# Sus scrofa sestrin 1 (SESN1)

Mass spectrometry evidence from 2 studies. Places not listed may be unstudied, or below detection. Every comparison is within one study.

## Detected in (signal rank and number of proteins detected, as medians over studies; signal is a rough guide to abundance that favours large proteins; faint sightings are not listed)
- skeletal muscle: rank 1800 of 3000 (1 study)
- longissimus dorsi muscle: rank 3100 of 5100 (1 study)

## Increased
- 6 months vs 0 months old, large-body Lijiang pigs — longissimus dorsi muscle of large-body Lijiang pigs — 1.9x (n=3)
- 6 months vs 0 months old, small-body Lijiang pigs — longissimus dorsi muscle of small-body Lijiang pigs — 3.7x (n=3)

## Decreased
- Duchenne muscular dystrophy model (DMD exon 52 deletion) vs wild type — skeletal muscle (tibialis cranialis) of 3.5-month-old pigs — 1.7x (n=3)